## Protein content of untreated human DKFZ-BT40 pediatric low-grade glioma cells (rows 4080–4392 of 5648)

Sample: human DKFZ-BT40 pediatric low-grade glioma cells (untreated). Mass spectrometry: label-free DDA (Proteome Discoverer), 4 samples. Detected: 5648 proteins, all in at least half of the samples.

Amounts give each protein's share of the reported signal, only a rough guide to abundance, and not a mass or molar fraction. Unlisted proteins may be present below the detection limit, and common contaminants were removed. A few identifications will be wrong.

Rank	Symbol	Protein	Share (ppm)	Seen in
4080	GATD1	Glutamine amidotransferase-like class 1 domain-containing protein 1	4.3	4/4
4081	COMMD1	COMM domain-containing protein 1	4.3	4/4
4082	GTF2H2	General transcription factor IIH subunit 2	4.3	4/4
4083	VPS33B	Vacuolar protein sorting-associated protein 33B	4.3	4/4
4084	DAPK3	Death-associated protein kinase 3	4.3	3/4
4085	MPDZ	Multiple PDZ domain protein	4.3	4/4
4086	ACYP1	Acylphosphatase-1	4.3	4/4
4087	MRPS33	Small ribosomal subunit protein mS33	4.3	4/4
4088	PPP1R10	Serine/threonine-protein phosphatase 1 regulatory subunit 10	4.3	4/4
4089	RNASEH2B	Ribonuclease H2 subunit B	4.3	4/4
4090	UBR7	Putative E3 ubiquitin-protein ligase UBR7	4.3	4/4
4091	SETD7	Histone-lysine N-methyltransferase SETD7	4.3	4/4
4092	TTC28	Tetratricopeptide repeat protein 28	4.2	4/4
4093	SUPT4H1	Transcription elongation factor SPT4	4.2	4/4
4094	DCTN5	Dynactin subunit 5	4.2	4/4
4095	BID	BH3-interacting domain death agonist	4.2	4/4
4096	VPS11	Vacuolar protein sorting-associated protein 11 homolog	4.2	4/4
4097	ZC3H7A	Zinc finger CCCH domain-containing protein 7A	4.2	4/4
4098	DHTKD1	2-oxoadipate dehydrogenase complex component E1	4.2	4/4
4099	CASP1	Caspase-1	4.2	4/4
4100	EXOG	Nuclease EXOG, mitochondrial	4.2	4/4
4101	SLFN11	Schlafen family member 11	4.2	4/4
4102	SIPA1	Signal-induced proliferation-associated protein 1	4.2	4/4
4103	METTL16	RNA N(6)-adenosine-methyltransferase METTL16	4.2	4/4
4104	RETREG2	Reticulophagy regulator 2	4.2	4/4
4105	FOXK2	Forkhead box protein K2	4.2	4/4
4106	DNM1	Dynamin-1	4.2	4/4
4107	CASP7	Caspase-7	4.2	4/4
4108	NDUFAF7	Protein arginine methyltransferase NDUFAF7, mitochondrial	4.2	4/4
4109	RABEP1	Rab GTPase-binding effector protein 1	4.2	4/4
4110	CDC27	Cell division cycle protein 27 homolog	4.2	4/4
4111	MRPS18C	Small ribosomal subunit protein bS18m	4.2	4/4
4112	NKTR	NK-tumor recognition protein	4.2	4/4
4113	INPPL1	Phosphatidylinositol 3,4,5-trisphosphate 5-phosphatase 2	4.1	4/4
4114	DERL2	Derlin-2	4.1	4/4
4115	PUM3	Pumilio homolog 3	4.1	4/4
4116	LDAH	Lipid droplet-associated hydrolase	4.1	4/4
4117	SLC25A10	Mitochondrial dicarboxylate carrier	4.1	4/4
4118	CDK9	Cyclin-dependent kinase 9	4.1	4/4
4119	LRRC1	Leucine-rich repeat-containing protein 1	4.1	4/4
4120	DNAJC1	DnaJ homolog subfamily C member 1	4.1	4/4
4121	MED12	Mediator of RNA polymerase II transcription subunit 12	4.1	4/4
4122	CDK7	Cyclin-dependent kinase 7	4.1	4/4
4123	ANKLE2	Ankyrin repeat and LEM domain-containing protein 2	4.1	4/4
4124	TGFB2	Transforming growth factor beta-2 proprotein	4.1	4/4
4125	DNAAF10	Dynein axonemal assembly factor 10	4.1	4/4
4126	NINJ1	Ninjurin-1	4.1	3/4
4127	SNAP29	Synaptosomal-associated protein 29	4.1	4/4
4128	SERPINB1	Leukocyte elastase inhibitor	4.1	4/4
4129	RAB35	Ras-related protein Rab-35	4.1	4/4
4130	BSDC1	BSD domain-containing protein 1	4.1	4/4
4131	ERGIC2	Endoplasmic reticulum-Golgi intermediate compartment protein 2	4.1	4/4
4132	FAF1	FAS-associated factor 1	4.1	4/4
4133	GID8	Glucose-induced degradation protein 8 homolog	4.1	4/4
4134	VAV2	Guanine nucleotide exchange factor VAV2	4.1	4/4
4135	NRF1	Nuclear respiratory factor 1	4.1	4/4
4136	ARHGAP31	Rho GTPase-activating protein 31	4.1	4/4
4137	DCAF5	DDB1- and CUL4-associated factor 5	4.1	4/4
4138	PREPL	Prolyl endopeptidase-like	4	4/4
4139	CCDC134	Coiled-coil domain-containing protein 134	4	4/4
4140	SLMAP	Sarcolemmal membrane-associated protein	4	4/4
4141	TTC4	Tetratricopeptide repeat protein 4	4	4/4
4142	FOSL2	Fos-related antigen 2	4	4/4
4143	CCNL1	Cyclin-L1	4	4/4
4144	NDC1	Nucleoporin NDC1	4	4/4
4145	HSP90AB4P	Putative heat shock protein HSP 90-beta 4	4	4/4
4146	GLT8D1	Glycosyltransferase 8 domain-containing protein 1	4	4/4
4147	MAN1A2	Mannosyl-oligosaccharide 1,2-alpha-mannosidase IB	4	4/4
4148	DCTN6	Dynactin subunit 6	4	4/4
4149	THOC5	THO complex subunit 5	4	4/4
4150	MRPL54	Large ribosomal subunit protein mL54	4	4/4
4151	RCL1	RNA 3'-terminal phosphate cyclase-like protein	4	4/4
4152	OSTM1	Osteopetrosis-associated transmembrane protein 1	4	4/4
4153	ATG9A	Autophagy-related protein 9A	4	4/4
4154	PIGO	GPI ethanolamine phosphate transferase 3, catalytic subunit	4	4/4
4155	PRIM2	DNA primase large subunit	4	4/4
4156	RUNX2	Runt-related transcription factor 2	4	4/4
4157	MORC2	ATPase MORC2	4	4/4
4158	GTF2B	Transcription initiation factor IIB	4	4/4
4159	SETD3	Actin-histidine N-methyltransferase	4	4/4
4160	CUX1	Homeobox protein cut-like 1	4	4/4
4161	EML1	Echinoderm microtubule-associated protein-like 1	4	3/4
4162	PLBD2	Putative phospholipase B-like 2	4	4/4
4163	ZNF622	Cytoplasmic 60S subunit biogenesis factor ZNF622	4	4/4
4164	COMMD3	COMM domain-containing protein 3	3.9	4/4
4165	CLASP2	CLIP-associating protein 2	3.9	4/4
4166	CIP2A	Protein CIP2A	3.9	4/4
4167	RB1CC1	RB1-inducible coiled-coil protein 1	3.9	4/4
4168	PTAR1	Protein prenyltransferase alpha subunit repeat-containing protein 1	3.9	4/4
4169	IGBP1	Immunoglobulin-binding protein 1	3.9	4/4
4170	CCNH	Cyclin-H	3.9	4/4
4171	UTP3	Something about silencing protein 10	3.9	4/4
4172	NAB2	NGFI-A-binding protein 2	3.9	4/4
4173	STARD3NL	STARD3 N-terminal-like protein	3.9	4/4
4174	SIK3	Serine/threonine-protein kinase SIK3	3.9	4/4
4175	CREB1	Cyclic AMP-responsive element-binding protein 1	3.9	4/4
4176	PREX1	Phosphatidylinositol 3,4,5-trisphosphate-dependent Rac exchanger 1 protein	3.9	4/4
4177	RYBP	RING1 and YY1-binding protein	3.9	4/4
4178	RANBP6	Ran-binding protein 6	3.9	4/4
4179	RERE	Arginine-glutamic acid dipeptide repeats protein	3.9	4/4
4180	SYF2	Pre-mRNA-splicing factor SYF2	3.9	4/4
4181	YRDC	Threonylcarbamoyl-AMP synthase	3.9	4/4
4182	SLC1A3	Excitatory amino acid transporter 1	3.9	4/4
4183	PARP10	Protein mono-ADP-ribosyltransferase PARP10	3.9	4/4
4184	POU2F1	POU domain, class 2, transcription factor 1	3.8	4/4
4185	MAN1B1	Endoplasmic reticulum mannosyl-oligosaccharide 1,2-alpha-mannosidase	3.8	4/4
4186	GPRC5A	Retinoic acid-induced protein 3	3.8	4/4
4187	DCAF7	DDB1- and CUL4-associated factor 7	3.8	4/4
4188	MORF4L1	Mortality factor 4-like protein 1	3.8	4/4
4189	PIR	Pirin	3.8	4/4
4190	UBE2S	Ubiquitin-conjugating enzyme E2 S	3.8	3/4
4191	CDC23	Cell division cycle protein 23 homolog	3.8	4/4
4192	MMP2	72 kDa type IV collagenase	3.8	4/4
4193	GNG2	Guanine nucleotide-binding protein G(I)/G(S)/G(O) subunit gamma-2	3.8	4/4
4194	UXS1	UDP-glucuronic acid decarboxylase 1	3.8	4/4
4195	PACS1	Phosphofurin acidic cluster sorting protein 1	3.8	4/4
4196	TRIM26	Tripartite motif-containing protein 26	3.8	4/4
4197	COMMD2	COMM domain-containing protein 2	3.8	4/4
4198	AKAP10	A-kinase anchor protein 10, mitochondrial	3.8	4/4
4199	TIMM29	Mitochondrial import inner membrane translocase subunit Tim29	3.8	4/4
4200	FTL	Ferritin light chain	3.8	4/4
4201	CAMSAP2	Calmodulin-regulated spectrin-associated protein 2	3.8	4/4
4202	MRPL30	Large ribosomal subunit protein uL30m	3.8	4/4
4203	CDC42EP4	Cdc42 effector protein 4	3.8	4/4
4204	GPHN	Gephyrin	3.8	4/4
4205	CRNKL1	Crooked neck-like protein 1	3.7	4/4
4206	DICER1	Endoribonuclease Dicer	3.7	4/4
4207	RBBP9	Serine hydrolase RBBP9	3.7	4/4
4208	CDK6	Cyclin-dependent kinase 6	3.7	4/4
4209	SLC5A3	Sodium/myo-inositol cotransporter	3.7	4/4
4210	ZNFX1	NFX1-type zinc finger-containing protein 1	3.7	4/4
4211	FIBP	Acidic fibroblast growth factor intracellular-binding protein	3.7	4/4
4212	RNASEH2C	Ribonuclease H2 subunit C	3.7	4/4
4213	CALB2	Calretinin	3.7	4/4
4214	ATP6V1F	V-type proton ATPase subunit F	3.7	4/4
4215	RBM6	RNA-binding protein 6	3.7	4/4
4216	LTN1	E3 ubiquitin-protein ligase listerin	3.7	4/4
4217	LPCAT3	Lysophospholipid acyltransferase 5	3.7	4/4
4218	FHIP2A	FHF complex subunit HOOK interacting protein 2A	3.7	4/4
4219	GK	Glycerol kinase	3.6	4/4
4220	SCLY	Selenocysteine lyase	3.6	4/4
4221	RAB24	Ras-related protein Rab-24	3.6	4/4
4222	PPM1B	Protein phosphatase 1B	3.6	4/4
4223	MIOS	GATOR2 complex protein MIOS	3.6	4/4
4224	SQLE	Squalene monooxygenase	3.6	4/4
4225	CELF2	CUGBP Elav-like family member 2	3.6	3/4
4226	PBX2	Pre-B-cell leukemia transcription factor 2	3.6	4/4
4227	CPQ	Carboxypeptidase Q	3.6	4/4
4228	NF2	Merlin	3.6	4/4
4229	SNIP1	Smad nuclear-interacting protein 1	3.6	4/4
4230	UBE2H	Ubiquitin-conjugating enzyme E2 H	3.6	4/4
4231	MIER1	Mesoderm induction early response protein 1	3.6	4/4
4232	CRBN	Protein cereblon	3.6	4/4
4233	SMC6	Structural maintenance of chromosomes protein 6	3.6	4/4
4234	DYSF	Dysferlin	3.6	3/4
4235	C19orf25	UPF0449 protein C19orf25	3.6	4/4
4236	MRPL14	Large ribosomal subunit protein uL14m	3.6	4/4
4237	LIMCH1	LIM and calponin homology domains-containing protein 1	3.5	4/4
4238	MALSU1	Mitochondrial assembly of ribosomal large subunit protein 1	3.5	4/4
4239	DPP4	Dipeptidyl peptidase 4	3.5	4/4
4240	OXCT1	Succinyl-CoA:3-ketoacid coenzyme A transferase 1, mitochondrial	3.5	4/4
4241	IDS	Iduronate 2-sulfatase	3.5	4/4
4242	CASP6	Caspase-6	3.5	4/4
4243	FBXO7	F-box only protein 7	3.5	4/4
4244	SCOC	Short coiled-coil protein	3.5	4/4
4245	SLX9	Ribosome biogenesis protein SLX9 homolog	3.5	4/4
4246	ASCC2	Activating signal cointegrator 1 complex subunit 2	3.5	4/4
4247	DNAJC2	DnaJ homolog subfamily C member 2	3.5	4/4
4248	TOR2A	Torsin-2A	3.5	4/4
4249	SDR39U1	Epimerase family protein SDR39U1	3.5	4/4
4250	ATN1	Atrophin-1	3.5	4/4
4251	ALG11	GDP-Man:Man(3)GlcNAc(2)-PP-Dol alpha-1,2-mannosyltransferase	3.5	4/4
4252	AVEN	Cell death regulator Aven	3.5	4/4
4253	ANGPTL2	Angiopoietin-related protein 2	3.5	4/4
4254	BIRC6	Dual E2 ubiquitin-conjugating enzyme/E3 ubiquitin-protein ligase BIRC6	3.5	4/4
4255	TRIP4	Activating signal cointegrator 1	3.5	4/4
4256	GIT1	ARF GTPase-activating protein GIT1	3.5	4/4
4257	GABARAPL2	Gamma-aminobutyric acid receptor-associated protein-like 2	3.5	4/4
4258	PTBP2	Polypyrimidine tract-binding protein 2	3.5	4/4
4259	NOP9	Nucleolar protein 9	3.5	4/4
4260	NHSL2	NHS-like protein 2	3.5	4/4
4261	EHMT1	Histone-lysine N-methyltransferase EHMT1	3.5	4/4
4262	PPWD1	Peptidylprolyl isomerase domain and WD repeat-containing protein 1	3.5	4/4
4263	TIMELESS	Protein timeless homolog	3.4	4/4
4264	PANX1	Pannexin-1	3.4	4/4
4265	AMDHD2	N-acetylglucosamine-6-phosphate deacetylase	3.4	4/4
4266	NUDT16	U8 snoRNA-decapping enzyme	3.4	4/4
4267	USP48	Ubiquitin carboxyl-terminal hydrolase 48	3.4	4/4
4268	POLR2I	DNA-directed RNA polymerase II subunit RPB9	3.4	4/4
4269	AOX1	Aldehyde oxidase	3.4	3/4
4270	ALDH1L1	Cytosolic 10-formyltetrahydrofolate dehydrogenase	3.4	4/4
4271	MED20	Mediator of RNA polymerase II transcription subunit 20	3.4	4/4
4272	TNXB	Tenascin-X	3.4	4/4
4273	TELO2	Telomere length regulation protein TEL2 homolog	3.4	4/4
4274	NDUFAF6	NADH dehydrogenase (ubiquinone) complex I, assembly factor 6	3.4	4/4
4275	C6orf120	UPF0669 protein C6orf120	3.4	4/4
4276	TMED8	Protein TMED8	3.4	4/4
4277	SERPINE2	Glia-derived nexin	3.4	4/4
4278	C3orf38	Uncharacterized protein C3orf38	3.4	4/4
4279	POLE4	DNA polymerase epsilon subunit 4	3.4	4/4
4280	OSGEPL1	tRNA N6-adenosine threonylcarbamoyltransferase, mitochondrial	3.4	4/4
4281	FKBP14	Peptidyl-prolyl cis-trans isomerase FKBP14	3.4	4/4
4282	SLC38A5	Sodium-coupled neutral amino acid transporter 5	3.4	4/4
4283	PBRM1	Protein polybromo-1	3.3	4/4
4284	CPM	Carboxypeptidase M	3.3	4/4
4285	SLC2A3	Solute carrier family 2, facilitated glucose transporter member 3	3.3	4/4
4286	CWC22	Pre-mRNA-splicing factor CWC22 homolog	3.3	4/4
4287	PEX5	Peroxisomal targeting signal 1 receptor	3.3	4/4
4288	WDR54	WD repeat-containing protein 54	3.3	4/4
4289	KMT2D	Histone-lysine N-methyltransferase 2D	3.3	4/4
4290	VWA1	von Willebrand factor A domain-containing protein 1	3.3	4/4
4291	HAUS6	HAUS augmin-like complex subunit 6	3.3	4/4
4292	MED23	Mediator of RNA polymerase II transcription subunit 23	3.3	4/4
4293	UTP6	U3 small nucleolar RNA-associated protein 6 homolog	3.3	4/4
4294	AARSD1	Alanyl-tRNA editing protein Aarsd1	3.3	4/4
4295	TSPAN9	Tetraspanin-9	3.3	4/4
4296	SMG9	Nonsense-mediated mRNA decay factor SMG9	3.3	4/4
4297	HLA-F	HLA class I histocompatibility antigen, alpha chain F	3.3	4/4
4298	POLR3A	DNA-directed RNA polymerase III subunit RPC1	3.3	4/4
4299	CNOT11	CCR4-NOT transcription complex subunit 11	3.3	4/4
4300	EIF1B	Eukaryotic translation initiation factor 1b	3.3	4/4
4301	UBL4A	Ubiquitin-like protein 4A	3.3	4/4
4302	SELENOT	Thioredoxin reductase-like selenoprotein T	3.3	4/4
4303	KLHDC4	Kelch domain-containing protein 4	3.3	4/4
4304	ZFP36L2	mRNA decay activator protein ZFP36L2	3.3	4/4
4305	IQGAP3	Ras GTPase-activating-like protein IQGAP3	3.3	4/4
4306	NUF2	Kinetochore protein Nuf2	3.3	3/4
4307	IMPDH1	Inosine-5'-monophosphate dehydrogenase 1	3.3	4/4
4308	B3GLCT	Beta-1,3-glucosyltransferase	3.3	4/4
4309	USP4	Ubiquitin carboxyl-terminal hydrolase 4	3.3	4/4
4310	LAMTOR4	Ragulator complex protein LAMTOR4	3.3	2/4
4311	LYRM4	LYR motif-containing protein 4	3.2	4/4
4312	PAK1IP1	p21-activated protein kinase-interacting protein 1	3.2	4/4
4313	CEP97	Centrosomal protein of 97 kDa	3.2	4/4
4314	FARP2	FERM, ARHGEF and pleckstrin domain-containing protein 2	3.2	4/4
4315	WDR7	WD repeat-containing protein 7	3.2	4/4
4316	STAMBP	STAM-binding protein	3.2	4/4
4317	CNIH3	Protein cornichon homolog 3	3.2	3/4
4318	CSNK1G3	Casein kinase I isoform gamma-3	3.2	3/4
4319	FGD6	FYVE, RhoGEF and PH domain-containing protein 6	3.2	4/4
4320	GUK1	Guanylate kinase	3.2	4/4
4321	SHCBP1	SHC SH2 domain-binding protein 1	3.2	4/4
4322	ATP13A3	Polyamine-transporting ATPase 13A3	3.2	4/4
4323	CANT1	Soluble calcium-activated nucleotidase 1	3.2	4/4
4324	SLC27A1	Long-chain fatty acid transport protein 1	3.2	4/4
4325	APPL1	DCC-interacting protein 13-alpha	3.2	4/4
4326	TDRKH	Tudor and KH domain-containing protein	3.2	4/4
4327	RBSN	Rabenosyn-5	3.2	4/4
4328	ERCC6L	DNA excision repair protein ERCC-6-like	3.2	4/4
4329	HECW1	E3 ubiquitin-protein ligase HECW1	3.2	4/4
4330	MED17	Mediator of RNA polymerase II transcription subunit 17	3.2	4/4
4331	DGUOK	Deoxyguanosine kinase, mitochondrial	3.2	2/4
4332	MED16	Mediator of RNA polymerase II transcription subunit 16	3.2	4/4
4333	VPS39	Vam6/Vps39-like protein	3.2	4/4
4334	REPS2	RalBP1-associated Eps domain-containing protein 2	3.1	4/4
4335	MAPRE3	Microtubule-associated protein RP/EB family member 3	3.1	4/4
4336	PPIP5K2	Inositol hexakisphosphate and diphosphoinositol-pentakisphosphate kinase 2	3.1	4/4
4337	XXYLT1	Xyloside xylosyltransferase 1	3.1	4/4
4338	MRGBP	MRG/MORF4L-binding protein	3.1	4/4
4339	NMNAT1	Nicotinamide/nicotinic acid mononucleotide adenylyltransferase 1	3.1	4/4
4340	AP2S1	AP-2 complex subunit sigma	3.1	4/4
4341	CDC123	Translation initiation factor eIF2 assembly protein	3.1	4/4
4342	EPG5	Ectopic P granules protein 5 homolog	3.1	4/4
4343	CHMP6	Charged multivesicular body protein 6	3.1	4/4
4344	PRKACB	cAMP-dependent protein kinase catalytic subunit beta	3.1	4/4
4345	LPCAT4	Lysophospholipid acyltransferase LPCAT4	3.1	4/4
4346	SLC9A6	Sodium/hydrogen exchanger 6	3.1	4/4
4347	LOXL1	Lysyl oxidase homolog 1	3.1	4/4
4348	PAXIP1	PAX-interacting protein 1	3.1	4/4
4349	NUBPL	Iron-sulfur cluster transfer protein NUBPL	3.1	4/4
4350	PIK3R2	Phosphatidylinositol 3-kinase regulatory subunit beta	3.1	4/4
4351	RMND1	Required for meiotic nuclear division protein 1 homolog	3.1	4/4
4352	DIS3L2	DIS3-like exonuclease 2	3.1	4/4
4353	EPS8L2	Epidermal growth factor receptor kinase substrate 8-like protein 2	3.1	4/4
4354	BABAM2	BRISC and BRCA1-A complex member 2	3.1	4/4
4355	COL16A1	Collagen alpha-1(XVI) chain	3.1	3/4
4356	ZNF618	Zinc finger protein 618	3.1	4/4
4357	ZMAT2	Zinc finger matrin-type protein 2	3	4/4
4358	TAOK1	Serine/threonine-protein kinase TAO1	3	4/4
4359	MAP4K5	Mitogen-activated protein kinase kinase kinase kinase 5	3	4/4
4360	GTF3C2	General transcription factor 3C polypeptide 2	3	4/4
4361	CDC42SE2	CDC42 small effector protein 2	3	4/4
4362	NRIP3	Nuclear receptor-interacting protein 3	3	4/4
4363	C4B	Complement C4-B	3	4/4
4364	ST13P4	Putative protein FAM10A4	3	4/4
4365	CRACD	Capping protein-inhibiting regulator of actin dynamics	3	4/4
4366	COG6	Conserved oligomeric Golgi complex subunit 6	3	4/4
4367	TRIM38	E3 ubiquitin-protein ligase TRIM38	3	4/4
4368	MED4	Mediator of RNA polymerase II transcription subunit 4	3	4/4
4369	OCRL	Inositol polyphosphate 5-phosphatase OCRL	3	4/4
4370	MTMR1	Phosphatidylinositol-3-phosphate phosphatase MTMR1	3	4/4
4371	UPF3B	Regulator of nonsense transcripts 3B	3	4/4
4372	ARL8A	ADP-ribosylation factor-like protein 8A	3	3/4
4373	AGPAT3	1-acyl-sn-glycerol-3-phosphate acyltransferase gamma	3	4/4
4374	RNF7	RING-box protein 2	3	4/4
4375	ATP6AP1	V-type proton ATPase subunit S1	3	3/4
4376	PSMG3	Proteasome assembly chaperone 3	3	4/4
4377	RETREG3	Reticulophagy regulator 3	3	4/4
4378	DPM3	Dolichol-phosphate mannosyltransferase subunit 3	3	3/4
4379	KIAA2013	Uncharacterized protein KIAA2013	3	4/4
4380	ANK1	Ankyrin-1	3	4/4
4381	PYGM	Glycogen phosphorylase, muscle form	2.9	4/4
4382	RCCD1	RCC1 domain-containing protein 1	2.9	4/4
4383	GMDS	GDP-mannose 4,6 dehydratase	2.9	4/4
4384	BAG5	BAG family molecular chaperone regulator 5	2.9	4/4
4385	YTHDF1	YTH domain-containing family protein 1	2.9	4/4
4386	PDE6D	Retinal rod rhodopsin-sensitive cGMP 3',5'-cyclic phosphodiesterase subunit delta	2.9	4/4
4387	ERF	ETS domain-containing transcription factor ERF	2.9	4/4
4388	SAMD4B	Protein Smaug homolog 2	2.9	4/4
4389	ME3	NADP-dependent malic enzyme, mitochondrial	2.9	4/4
4390	TRAPPC5	Trafficking protein particle complex subunit 5	2.9	4/4
4391	ACAD10	Acyl-CoA dehydrogenase family member 10	2.9	4/4
4392	LMF2	Lipase maturation factor 2	2.9	4/4